Title: Ig-like domain-containing protein (A0ABI7Y275), Felis catus

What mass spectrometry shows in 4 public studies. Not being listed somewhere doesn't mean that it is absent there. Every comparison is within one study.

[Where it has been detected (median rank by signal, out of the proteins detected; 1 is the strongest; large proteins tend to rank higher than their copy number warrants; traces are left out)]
• blood serum [rank 38 of 140 (1 study)]
• blood [rank 28 of 55 (1 study)]
• renal medulla [rank 560 of 2400 (1 study)]
• renal cortex [rank 1300 of 2600 (1 study)]

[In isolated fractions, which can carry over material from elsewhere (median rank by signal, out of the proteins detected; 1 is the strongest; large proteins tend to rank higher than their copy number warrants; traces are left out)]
• kidney, amyloid fibril extract [rank 88 of 390 (1 study)]